## Kinesin-like protein (KIF5B) in Gallus gallus

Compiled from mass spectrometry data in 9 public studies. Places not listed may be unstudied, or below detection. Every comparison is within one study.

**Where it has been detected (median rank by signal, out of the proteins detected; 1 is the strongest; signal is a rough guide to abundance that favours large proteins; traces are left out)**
* embryonic fibroblasts: rank 120 of 2300 (1 study)
* bursa of Fabricius (Gallus gallus with Reticuloendotheliosis virus): rank 200 of 5600 (1 study)
* brain: rank 740 of 6300 (1 study)
* chondrogenic micromass culture: rank 900 of 5900 (1 study)
* DT40 cells: rank 940 of 5100 (2 studies, 810 to 1100)
* skeletal muscle: rank 450 of 1000 (1 study)
* midbrain: rank 1400 of 5800 (1 study)
* liver: rank 1200 of 3300 (2 studies, 820 to 1500)

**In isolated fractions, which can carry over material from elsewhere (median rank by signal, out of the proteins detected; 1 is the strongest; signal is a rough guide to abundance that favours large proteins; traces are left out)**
* DT40 cells, chromatin: rank 1100 of 4200 (1 study)